# Oryza sativa OsJ_15570, Uncharacterized protein

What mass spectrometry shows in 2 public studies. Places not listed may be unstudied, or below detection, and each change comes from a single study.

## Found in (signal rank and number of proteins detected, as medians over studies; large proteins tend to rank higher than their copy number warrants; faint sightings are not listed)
seed | no. 1900 of 6000 (1 study)
leaf | no. 4100 of 7700 (2 studies, 3200 to 5000)

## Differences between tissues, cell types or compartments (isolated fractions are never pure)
seed vs leaf, in Oryza sativa: 1.9-fold higher (n=3)